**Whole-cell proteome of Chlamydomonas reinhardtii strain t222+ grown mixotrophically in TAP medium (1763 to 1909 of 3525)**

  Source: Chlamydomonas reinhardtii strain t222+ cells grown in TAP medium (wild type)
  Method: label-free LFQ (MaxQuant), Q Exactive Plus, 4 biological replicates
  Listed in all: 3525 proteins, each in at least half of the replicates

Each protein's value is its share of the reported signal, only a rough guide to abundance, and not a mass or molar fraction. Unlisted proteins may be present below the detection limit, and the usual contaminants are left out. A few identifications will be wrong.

//unknown protein// (CHLRE_01g013600v5): 33 ppm; (1 of 2) 3.4.13.9 - Xaa-Pro dipeptidase / X-Pro dipeptidase (CHLRE_07g342920v5): 33 ppm; (1 of 1) K02735 - 20S proteasome subunit beta 3 (PSMB3) (CHLRE_06g267500v5): 33 ppm; ribulose-1,5 bisphosphate carboxylase oxygenase large subunit N-methyltransferase, putative___(1 of 1) K00592 (RBCMT1): 33 ppm; //unknown protein// (CHLRE_07g344900v5): 33 ppm; (1 of 1) K03239 - translation initiation factor eIF-2B subunit alpha (EIF2B1) (CHLRE_16g687518v5): 33 ppm; Flagellar Associated Protein 170 (FAP170): 33 ppm, found in 3 of 4; Partner of Y14/RBM8A-MAGOH___(1 of 1) K14294 - partner of Y14 and mago (WIBG, PYM) (PYM1): 33 ppm; (1 of 1) PTHR10566//PTHR10566:SF53 - CHAPERONE-ACTIVITY OF BC1 COMPLEX CABC1 -RELATED // SUBFAMILY NOT NAMED (CHLRE_13g581850v5): 33 ppm; Nicotinate phosphoribosyltransferase___(1 of 1) PTHR11098//PTHR11098:SF2 - NICOTINATE PHOSPHORIBOSYLTRANSFERASE // SUBFAMILY NOT NAMED (Cre03.g188800.t1.1): 33 ppm; (1 of 1) PTHR13856 - VHS DOMAIN CONTAINING PROTEIN FAMILY (CHLRE_06g292000v5): 33 ppm; Dynein-1-beta heavy chain, flagellar inner arm I1 complex (DHC10): 33 ppm; Thioredoxin-like protein similar to Arabidopsis HCF164___(1 of 1) PTHR10438:SF272 - THIOREDOXIN-LIKE PROTEIN HCF164, CHLOROPLASTIC (CCS5): 33 ppm; INFB: 33 ppm; SOUL heme-binding protein___(1 of 2) PTHR11220//PTHR11220:SF35 - HEME-BINDING PROTEIN-RELATED // SOUL HEME-BINDING PROTEIN (SOUL3): 33 ppm; //unknown protein// (CHLRE_01g024150v5): 32 ppm.
Sodium:solute symporter___(1 of 1) PTHR11819//PTHR11819:SF159 - SODIUM/SOLUTE SYMPORTER // SUBFAMILY NOT NAMED (NSS3): 32 ppm; (1 of 1) PF02041 - Auxin binding protein (Auxin_BP) (CHLRE_12g537000v5): 32 ppm; Dynein regulatory complex protein 10 (DRC10): 32 ppm; (1 of 1) K07870 - Ras homolog gene family, member T1 (RHOT1, ARHT1) (CHLRE_08g375200v5): 32 ppm; Subunit of GARP complex___(1 of 1) PTHR12820 - VACUOLAR SORTING PROTEIN 53 (VPS53): 32 ppm; Protein tyrosine kinase___(1 of 26) KOG1187 - Serine/threonine protein kinase (CHLRE_02g117050v5): 32 ppm; (1 of 1) K06184 - ATP-binding cassette, subfamily F, member 1 (ABCF1) (CHLRE_01g034950v5): 32 ppm; //unknown protein// (CHLRE_09g409850v5): 32 ppm; Uncharacterized protein (CHLRE_07g312300v5): 32 ppm; Mu2-Adaptin___(1 of 1) K11826 - AP-2 complex subunit mu-1 (AP2M1) (AP2M2): 32 ppm; Intraflagellar Transport Protein 121___(1 of 1) PTHR16517//PTHR16517:SF1 - TUBBY-RELATED // WD REPEAT-CONTAINING PROTEIN 35 (IFT121): 32 ppm; (1 of 1) K13098 - RNA-binding protein FUS (TLS, FUS) (CHLRE_07g328400v5): 32 ppm; (1 of 3) PTHR10751//PTHR10751:SF2 - GUANYLATE BINDING PROTEIN // GUANYLATE-BINDING PROTEIN (CHLRE_08g384200v5): 32 ppm; (1 of 1) K15501 - serine/threonine-protein phosphatase 6 regulatory subunit 3 (PPP6R3, SAPS3) (CHLRE_12g484150v5): 32 ppm; SEC7/BIG-type ARF-GEF___(1 of 1) K18443 - golgi-specific brefeldin A-resistance guanine nucleotide exchange factor 1 (GBF1) (GNOM): 32 ppm; conserved expressed protein, perhaps chloroplast targetted (CPLD24): 32 ppm.
Putative GTP cyclohydrolase___(1 of 2) 3.5.4.25 - GTP cyclohydrolase II (GCH2): 32 ppm; Calcium/calmodulin-dependent protein kinase___(1 of 3) K07359 - calcium/calmodulin-dependent protein kinase kinase (CAMKK) (CDPKK1): 32 ppm; Nucleolar protein, Structural Component of H/ACA snoRNPs___(1 of 1) K11130 - H/ACA ribonucleoprotein complex subunit 3 (NOP10, NOLA3) (NOP10): 32 ppm; Cupin type-2 domain-containing protein (CHLRE_07g349250v5): 32 ppm; (1 of 1) K12493 - ADP-ribosylation factor GTPase-activating protein 2/3 (ARFGAP2_3) (CHLRE_17g715350v5): 32 ppm; NADH:flavin oxidoreductase/NADH oxidase___(1 of 1) 1.6.99.1 - NADPH dehydrogenase / NADPH diaphorase (NFO1): 32 ppm; Conserved in the Green Lineage (CGL26): 32 ppm; Uncharacterized protein (CHLRE_16g688550v5): 32 ppm; (1 of 1) K11292 - transcription elongation factor SPT6 (SUPT6H, SPT6) (CHLRE_09g403182v5): 32 ppm; OTU-like cysteine protease___(1 of 1) PTHR12419//PTHR12419:SF10 - OTU DOMAIN CONTAINING PROTEIN // PROTEIN OTUB-3, ISOFORM B (OTU1): 32 ppm; Prefoldin molecular chaperone, subunit 3___(1 of 1) PTHR12409 - PREFOLDIN SUBUNIT 3 (PFD1): 32 ppm; (1 of 1) K14816 - pre-60S factor REI1 (REI1) (CHLRE_17g716400v5): 32 ppm; Serine/threonine protein phosphatase 6 homolog, metallophosphoesterase___(1 of 1) K15498 - serine/threonine-protein phosphatase 6 catalytic subunit (CHLRE_06g308350v5): 32 ppm; Intraflagellar transport protein 46 (IFT46): 32 ppm; (1 of 1) K12795 - suppressor of G2 allele of SKP1 (SUGT1, SGT1) (CHLRE_12g513600v5): 32 ppm; (1 of 19) PF00686 - Starch binding domain (CBM_20) (CHLRE_09g394510v5): 32 ppm.
//unknown protein// (CHLRE_02g143650v5): 32 ppm; Subunit of the Signal Recognition Particle___(1 of 1) K03107 - signal recognition particle subunit SRP68 (SRP68) (SRP68): 31 ppm; 20S proteasome beta subunit A2___(1 of 2) K02738 - 20S proteasome subunit beta 1 (PSMB6) (PBA2): 31 ppm; (1 of 18) 3.1.4.17 - 3,5-cyclic-nucleotide phosphodiesterase / Cyclic AMP phosphodiesterase (CHLRE_13g589870v5): 31 ppm; Plastid terminal oxidase___(1 of 2) K17893 - ubiquinol oxidase (AOX1, AOX2) (PTOX2): 31 ppm; (1 of 2) KOG0977 - Nuclear envelope protein lamin, intermediate filament superfamily (CHLRE_09g392655v5): 31 ppm; (1 of 1) PTHR10984:SF25 - ENDOPLASMIC RETICULUM-GOLGI INTERMEDIATE COMPARTMENT PROTEIN 3 (CHLRE_13g579850v5): 31 ppm; (1 of 1) PTHR12760 - TETRATRICOPEPTIDE REPEAT PROTEIN (CHLRE_13g579950v5): 31 ppm; DEAD/DEAH box helicase___(1 of 1) PTHR24031//PTHR24031:SF301 - RNA HELICASE // ATP-DEPENDENT RNA HELICASE DDX18 (HEL34): 31 ppm; Glutamate 5-kinase___(1 of 3) 2.7.2.11 - Glutamate 5-kinase / Gamma-glutamyl kinase (GGK2): 31 ppm; (1 of 8) PF12680 - SnoaL-like domain (SnoaL_2) (CHLRE_02g086600v5): 31 ppm; FAD-dependent oxidoreductase___(1 of 1) PTHR13847//PTHR13847:SF204 - FAD NAD BINDING OXIDOREDUCTASES // SUBFAMILY NOT NAMED (CHLRE_07g346800v5): 31 ppm; Target of rapamycin___(1 of 1) K07203 - FKBP12-rapamycin complex-associated protein (FRAP) (TOR1): 31 ppm; Small nuclear ribonucleoprotein SmG___(1 of 1) K11099 - small nuclear ribonucleoprotein G (SNRPG, SMG) (SMP2): 31 ppm; (1 of 1) PTHR14154//PTHR14154:SF3 - UPF0041 BRAIN PROTEIN 44-RELATED // MITOCHONDRIAL PYRUVATE CARRIER 1 (CHLRE_02g113100v5): 31 ppm; Selenophosphate synthetase___(1 of 1) 2.7.9.3 - Selenide, water dikinase / Selenophosphate synthetase (SELD): 31 ppm.
(1 of 1) PTHR12854 - ATAXIN 2-RELATED (CHLRE_01g063997v5): 31 ppm; Glutathione S-transferase___(1 of 15) 2.5.1.18 - Glutathione transferase / S-(hydroxyalkyl)glutathione lyase (CHLRE_15g636750v5): 31 ppm; (1 of 1) PTHR11649:SF62 - PROTEIN SEY1 HOMOLOG (CHLRE_10g439600v5): 31 ppm; (1 of 2) PF08801 - Nup133 N terminal like (Nucleoporin_N) (CHLRE_12g521750v5): 31 ppm; Tubulin folding cofactor B___(1 of 1) K17262 - tubulin-folding cofactor B (TBCB, CKAP1, ALF1) (CPN2): 31 ppm; DNA-directed RNA polymerase II, 135 kDa polypeptide___(1 of 1) K03010 - DNA-directed RNA polymerase II subunit RPB2 (RPB2, POLR2B) (RPB2): 31 ppm; (1 of 1) 3.5.1.6 - Beta-ureidopropionase (CHLRE_01g022650v5): 31 ppm; Intraflagellar transport protein 27 (IFT27): 31 ppm; DEAD/DEAH box helicase-related protein___(1 of 1) PTHR24031//PTHR24031:SF50 - RNA HELICASE // DEAD/DEAH BOX RNA HELICASE FAMILY PROTEIN (HEL45): 31 ppm; (1 of 1) K14833 - nucleolar complex protein 2 (NOC2) (CHLRE_09g391652v5): 30 ppm; Sigma2-Adaptin___(1 of 1) K11827 - AP-2 complex subunit sigma-1 (AP2S1) (AP2S2): 30 ppm, found in 3 of 4; Uroporphyrinogen decarboxylase___(1 of 1) PTHR21091//PTHR21091:SF100 - METHYLTETRAHYDROFOLATE:HOMOCYSTEINE METHYLTRANSFERASE RELATED // SUBFAMILY NOT NAMED (UROD3): 30 ppm; DUF2237 domain-containing protein (CHLRE_15g641600v5): 30 ppm; NADPH dependent thioredoxin reductase___(1 of 2) PTHR22912//PTHR22912:SF183 - DISULFIDE OXIDOREDUCTASE // SUBFAMILY NOT NAMED (NTR2): 30 ppm; Kinesin motor protein___(1 of 2) PTHR24115//PTHR24115:SF136 - FAMILY NOT NAMED // KLP31E, ISOFORM A (KIN10-2): 30 ppm; Uncharacterized protein (CHLRE_16g688302v5): 30 ppm.
(1 of 6) K14498 - serine/threonine-protein kinase SRK2 (SNRK2) (CHLRE_06g292700v5): 30 ppm; Conserved in the Green Lineage___(1 of 2) 2.1.2.10 - Aminomethyltransferase / Tetrahydrofolate aminomethyltransferase (CGL77): 30 ppm; Uncharacterized protein (CHLRE_03g151000v5): 30 ppm; NIC2: 30 ppm; (1 of 96) PF01753 - MYND finger (zf-MYND) (CHLRE_03g178400v5): 30 ppm; Armadillo repeat-containing protein 6 (CHLRE_07g343850v5): 30 ppm; peptidyl-prolyl cis-trans isomerase, FKBP-type___(1 of 1) PTHR10516:SF178 - PEPTIDYL-PROLYL CIS-TRANS ISOMERASE FKBP20-2, CHLOROPLASTIC (FKB20): 30 ppm; AAA-ATPase of VPS4/SKD1 family___(1 of 1) K12196 - vacuolar protein-sorting-associated protein 4 (VPS4) (VPS4): 30 ppm; (1 of 10) 3.4.21.72 - IgA-specific serine endopeptidase / Immunoglobulin A1 protease (CHLRE_08g359650v5): 30 ppm; High mobility group protein___(1 of 5) PTHR13711 - SWI/SNF-RELATED CHROMATIN BINDING PROTEIN (CHLRE_11g480950v5): 30 ppm; Enoyl reductase (ER) domain-containing protein (CHLRE_16g677950v5): 30 ppm; S-isoprenylcysteine O-methyltransferase___(1 of 2) PTHR12714//PTHR12714:SF5 - PROTEIN-S ISOPRENYLCYSTEINE O-METHYLTRANSFERASE // SUBFAMILY NOT NAMED (TEF11): 30 ppm; Phosphoprotein phosphatase 2A regulatory subunit related___(1 of 2) K11583 - serine/threonine-protein phosphatase 2A regulatory subunit B (PPP2R3) (CHLRE_06g260600v5): 30 ppm; Conserved in the Plant Lineage and Diatoms___(1 of 2) PTHR14009 - LEUCINE ZIPPER-EF-HAND CONTAINING TRANSMEMBRANE PROTEIN (CPLD62): 30 ppm; Intraflagellar Transport Protein 38___(1 of 1) PTHR21547//PTHR21547:SF0 - CLUSTERIN ASSOCIATED PROTEIN 1 // CLUSTERIN-ASSOCIATED PROTEIN 1 (IFT38): 30 ppm; (1 of 2) K03924 - MoxR-like ATPase (moxR) (CHLRE_15g644051v5): 30 ppm.
Putative NOT-complex component___(1 of 1) K12580 - CCR4-NOT transcription complex subunit 3 (CNOT3, NOT3) (CCR4): 30 ppm; (1 of 1) KOG2633 - Hismacro and SEC14 domain-containing proteins (CHLRE_07g336850v5): 30 ppm; Axonemal Dynein Heavy Chain 7___(1 of 2) PTHR10676:SF136 - DYNEIN HEAVY CHAIN 6, AXONEMAL (DHC7): 30 ppm; Conserved in the Plant Lineage___(1 of 4) PF11891 - Domain of unknown function (DUF3411) (DUF3411) (CPL23): 30 ppm; (1 of 1) K14838 - nucleolar protein 15 (NOP15) (CHLRE_08g368500v5): 30 ppm; Pre-mRNA-splicing factor___(1 of 1) K12844 - U4/U6 small nuclear ribonucleoprotein PRP31 (PRPF31) (CHLRE_10g424850v5): 30 ppm; Chloroplast SRP Receptor___(1 of 1) K03110 - fused signal recognition particle receptor (ftsY) (FTSY): 30 ppm; //unknown protein// (CHLRE_12g521300v5): 29 ppm; (1 of 90) PF00076 - RNA recognition motif. (a.k.a. RRM, RBD, or RNP domain) (RRM_1) (CHLRE_02g079400v5): 29 ppm; (1 of 1) 1.3.8.4 - Isovaleryl-CoA dehydrogenase (CHLRE_06g296400v5): 29 ppm; N-myristoyl transferase___(1 of 1) 2.3.1.97 - Glycylpeptide N-tetradecanoyltransferase / Peptide N-tetradecanoyltransferase (NMT1): 29 ppm; Preprotein translocase secY subunit___(1 of 1) PTHR10906//PTHR10906:SF9 - SECY/SEC61-ALPHA FAMILY MEMBER // PREPROTEIN TRANSLOCASE SUBUNIT SCY1, CHLOROPLASTIC (SECY1): 29 ppm; Chloroplastic thioredoxin y___(1 of 1) PTHR10438//PTHR10438:SF280 - THIOREDOXIN // THIOREDOXIN Y1, CHLOROPLASTIC-RELATED (TRXy): 29 ppm; Peptide-methionine (R)-S-oxide reductase (CHLRE_03g195850v5): 29 ppm; (1 of 1) PTHR21680:SF0 - COILED-COIL DOMAIN-CONTAINING PROTEIN 124 (CHLRE_14g629500v5): 29 ppm; (1 of 13) 3.6.3.25 - Sulfate-transporting ATPase (CHLRE_12g547300v5): 29 ppm.
Methionine sulphoxide reductase, possibly a selenoprotein___(1 of 3) K07305 - peptide-methionine (R)-S-oxide reductase (msrB) (CHLRE_14g615000v5): 29 ppm; (1 of 1) K11984 - U4/U6.U5 tri-snRNP-associated protein 1 (SART1, HAF, SNU66) (CHLRE_03g156100v5): 29 ppm; Prefoldin alpha subunit___(1 of 1) K04798 - prefoldin beta subunit (pfdB, PFDN6) (PFD6): 29 ppm; //unknown protein// (CHLRE_16g649350v5): 29 ppm; (1 of 2) PF13473 - Cupredoxin-like domain (Cupredoxin_1) (CHLRE_05g246900v5): 29 ppm; //unknown protein// (CHLRE_11g469150v5): 29 ppm; (1 of 1) K11086 - small nuclear ribonucleoprotein B and B (SNRPB, SMB) (CHLRE_14g611150v5): 29 ppm; Translation elongation factor EFG/EF2, LepA-related___(1 of 1) K03596 - GTP-binding protein LepA (lepA) (LPA1): 29 ppm; Flagellar radial spoke protein 4 (RSP4): 29 ppm; (1 of 1) K06963 - tRNA acetyltransferase TAN1 (TAN1, THUMPD1) (CHLRE_14g629550v5): 29 ppm; Conserved protein, arabidopsis homolog is related to arabidopsis cyclin delta-3 (CGLD8): 29 ppm; //unknown protein// (CHLRE_06g259450v5): 29 ppm; Alanine-glyoxylate transaminase___(1 of 1) K00827 - alanine-glyoxylate transaminase / (R)-3-amino-2-methylpropionate-pyruvate transaminase (AGXT2) (AGT2): 29 ppm; DnaJ-like protein___(1 of 2) K09510 - DnaJ homolog subfamily B member 4 (DNAJB4) (DNJ35): 29 ppm; NADP malic enzyme___(1 of 1) KOG1257 - NADP+-dependent malic enzyme (MME5): 29 ppm; Terpenoid cylase___(1 of 1) 5.4.99.8 - Cycloartenol synthase / 2,3-epoxysqualene--cycloartenol cyclase (CHLRE_01g011100v5): 28 ppm.
PRLI-interacting factor L___(1 of 2) PTHR13748//PTHR13748:SF45 - COBW-RELATED // SUBFAMILY NOT NAMED (LCI15): 28 ppm; Hydroxyproline-rich Flagellar Associated Protein 40___(1 of 5) PTHR16631:SF9 - GLUCAN 1,3-BETA-GLUCOSIDASE (FAP40): 28 ppm, found in 3 of 4; possible DEAD-box helicase___(1 of 1) PTHR24031//PTHR24031:SF247 - RNA HELICASE // DEAD-BOX ATP-DEPENDENT RNA HELICASE 39 (CHLRE_01g033832v5): 28 ppm; Axonemal Dynein Heavy Chain 2___(1 of 1) PTHR10676//PTHR10676:SF137 - DYNEIN HEAVY CHAIN FAMILY PROTEIN // DYNEIN HEAVY CHAIN 1, AXONEMAL (DHC2): 28 ppm; Xaa-His dipeptidase___(1 of 1) PTHR11014//PTHR11014:SF54 - PEPTIDASE M20 FAMILY MEMBER // CYTOSOL NON-SPECIFIC DIPEPTIDASE (CHLRE_13g607000v5): 28 ppm; 3-5 exoribonuclease II___(1 of 1) K18758 - DIS3-like exonuclease 2 (RNB1): 28 ppm; Radial Spoke Protein 5___(1 of 4) 1.1.1.65 - Pyridoxine 4-dehydrogenase / Pyridoxine dehydrogenase (RSP5): 28 ppm; COP-II coat subunit___(1 of 1) PTHR13803//PTHR13803:SF4 - SEC24-RELATED PROTEIN // SEC24 (SEC24B): 28 ppm; Prefoldin molecular chaperone, subunit 1-related protein___(1 of 1) K09548 - prefoldin subunit 1 (PFDN1) (PFP3): 28 ppm; Radial Spoke Protein 23___(1 of 1) PF00334//PF00612//PF05186 - Nucleoside diphosphate kinase (NDK) // IQ calmodulin-binding motif (IQ) // Dpy-30 motif (Dpy-30) (RSP23): 28 ppm; EGY1: 28 ppm; putative L-ascorbate peroxidase___(1 of 3) 1.11.1.11 - L-ascorbate peroxidase / Ascorbic acid peroxidase (APX2): 28 ppm; Intraflagellar transport protein 52___(1 of 1) PTHR12969 - NGD5/OSM-6/IFT52 (IFT52): 28 ppm; (1 of 2) KOG0145 - RNA-binding protein ELAV/HU (RRM superfamily) (CHLRE_12g544050v5): 28 ppm; Puf protein___(1 of 1) K14844 - pumilio homology domain family member 6 (PUF6) (PUF1): 28 ppm; subunit of 55 kDa of the the TOB complex___(1 of 2) K07277 - outer membrane protein insertion porin family (SAM50, TOB55, bamA) (TOB55): 28 ppm.
Exon Junction Complex component___(1 of 1) K12876 - RNA-binding protein 8A (RBM8A, Y14) (RBM8A): 28 ppm; (1 of 61) PF00226 - DnaJ domain (DnaJ) (CHLRE_04g213985v5): 28 ppm; (1 of 1) K14297 - nuclear pore complex protein Nup98-Nup96 (NUP98, ADAR2, NUP116) (CHLRE_02g086887v5): 28 ppm.